Sus scrofa PPP6R3 (Protein phosphatase 6 regulatory subunit 3) [A0A287AJG5]

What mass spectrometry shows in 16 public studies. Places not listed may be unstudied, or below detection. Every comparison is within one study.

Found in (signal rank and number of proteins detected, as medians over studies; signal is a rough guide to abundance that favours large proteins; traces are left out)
• endometrium; rank 1300 of 5100 (1 study)
• pancreatic ductal organoids; rank 2000 of 8300 (1 study)
• oocytes; rank 950 of 1700 (1 study)
• pituitary gland; rank 2300 of 6400 (1 study)
• liver; rank 2400 of 5600 (1 study)
• anterior pituitary cells; rank 2600 of 6400 (1 study)
• right atrium; rank 2400 of 5200 (1 study)
• ileum; rank 2000 of 3300 (1 study)
• left atrium; rank 2500 of 5200 (1 study)
• left ventricle; rank 2500 of 5000 (1 study)
• kidney; rank 2000 of 3300 (1 study)
• distal colon; rank 2000 of 3200 (1 study)
• right ventricle; rank 2600 of 5000 (1 study)
• lung; rank 3000 of 6100 (1 study)
• pancreas; rank 3000 of 6500 (2 studies)
• jejunum; rank 2300 of 3500 (1 study)
• granulosa cells; rank 2600 of 4300 (1 study)
• duodenum; rank 2400 of 3500 (1 study)
• lung; rank 2800 of 4600 (1 study)
• caudate nucleus; rank 3100 of 5100 (1 study)
• longissimus dorsi muscle; rank 3400 of 5100 (1 study)